**PRRC1, Proline rich coiled-coil 1, Sus scrofa**

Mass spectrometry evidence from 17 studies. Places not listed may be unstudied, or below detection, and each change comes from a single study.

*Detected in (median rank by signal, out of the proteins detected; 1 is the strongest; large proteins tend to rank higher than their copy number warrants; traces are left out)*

• stomach fundus | rank 430 of 2400 (1 study)
• peripheral blood mononuclear cells | rank 560 of 2800 (1 study)
• pituitary gland | rank 940 of 6400 (1 study)
• distal colon | rank 790 of 3200 (1 study)
• pancreas | rank 1300 of 6500 (2 studies, 930 to 1600)
• IPEC-J2 cells | rank 980 of 2000 (1 study)
• pancreatic ductal organoids | rank 2000 of 8300 (1 study)
• ileum | rank 1300 of 3300 (1 study)
• breast | rank 1200 of 2200 (1 study)
• IPEC-J2 cells (Sus scrofa with Salmonella enterica) | rank 1200 of 2100 (1 study)
• liver | rank 2100 of 5600 (1 study)
• anterior pituitary cells | rank 2300 of 6400 (1 study)
• longissimus dorsi muscle | rank 2200 of 5100 (1 study)
• duodenum | rank 2000 of 3500 (1 study)
• lung | rank 2700 of 6100 (1 study)
• kidney | rank 2000 of 3300 (1 study)
• lung upper lobe | rank 2000 of 2900 (1 study)
• lung lower lobe | rank 2100 of 3200 (1 study)
• left atrium | rank 2800 of 5200 (1 study)
• lung | rank 2800 of 4600 (1 study)
• right atrium | rank 3000 of 5200 (1 study)
• right ventricle | rank 3100 of 5000 (1 study)
• left ventricle | rank 3200 of 5000 (1 study)

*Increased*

• jejunum of 7-day-old piglets; PEDV infection vs uninfected control: quantified only in PEDV (n=7)

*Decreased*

• longissimus dorsi muscle of large-body Lijiang pigs; 6 months vs 0 months old, large-body Lijiang pigs: 2× (n=3)
• longissimus dorsi muscle of small-body Lijiang pigs; 6 months vs 0 months old, small-body Lijiang pigs: 1.6× (n=3)